Mus musculus Ralgps1 – Ras-specific guanine nucleotide-releasing factor RalGPS1

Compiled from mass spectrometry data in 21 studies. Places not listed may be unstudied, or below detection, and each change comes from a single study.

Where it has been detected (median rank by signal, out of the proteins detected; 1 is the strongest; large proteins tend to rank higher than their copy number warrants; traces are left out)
• primary neurons  #2900 of 9200 (1 study)
• frontal cortex  #2400 of 4200 (1 study)
• cerebral cortex  #4000 of 8600 (1 study)
• bone marrow inflammatory monocytes  #3700 of 6700 (1 study)
• cortical neurons  #3900 of 6900 (3 studies, 1700 to 4600)
• brain  #4900 of 8500 (4 studies, 4100 to 6900)
• hippocampal neurons  #4600 of 7300 (2 studies)
• hippocampus  #5000 of 7700 (3 studies, 4500 to 5100)
• striatum  #5600 of 8800 (1 study)
• thalamus  #5900 of 8800 (1 study)

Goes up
• spleen of C57BL/6J mice; 4 weeks vs 1 week of age: 2.6-fold (n=10)

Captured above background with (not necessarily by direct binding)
• biotinylated proteins captured from hippocampal CA1 pyramidal neurons of mice; PSD95 intrabody-TurboID vs control TurboID, wild-type mice, 1 month: 3-fold (n=4)
• biotinylated proteins captured from hippocampal CA1 pyramidal neurons of mice; PSD95 intrabody-TurboID vs control TurboID, wild-type mice, 6 months: 2.8-fold (n=4)
• biotinylated proteins captured from hippocampal CA1 pyramidal neurons of mice; PSD95 intrabody-TurboID vs control TurboID, AppNL-G-F mice, 6 months: 2.5-fold (n=4)
• biotinylated proteins captured from hippocampal CA1 of mice; PSD95-TurboID in stratum oriens vs control TurboID: 2.5-fold (n=4)

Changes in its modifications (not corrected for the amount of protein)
• S291 phosphorylation (A2AR50): cultured hippocampal neurons from mouse embryos (DIV21); high KCl (56 mM, 5 min) vs low KCl (5.6 mM, 5 min): 1.6-fold lower (n=4)
• S292 phosphorylation (A2AR50): cultured hippocampal neurons from mouse embryos (DIV21); high KCl (56 mM, 5 min) vs low KCl (5.6 mM, 5 min): 1.6-fold lower (n=4)
• S298 phosphorylation (A2AR50): cortex of 4-6 week-old mice; TrkC D240A;D242A knock-in vs wild type: 1.4-fold higher (n=4)
• S435 phosphorylation (A2AR50): cortex of 4-6 week-old mice; TrkC D240A;D242A knock-in vs wild type: 1.5-fold lower (n=4)
• S435 phosphorylation (A2AR50): cultured hippocampal neurons from mouse embryos (DIV21); high KCl (56 mM, 5 min) vs low KCl (5.6 mM, 5 min): 1.9-fold lower (n=4)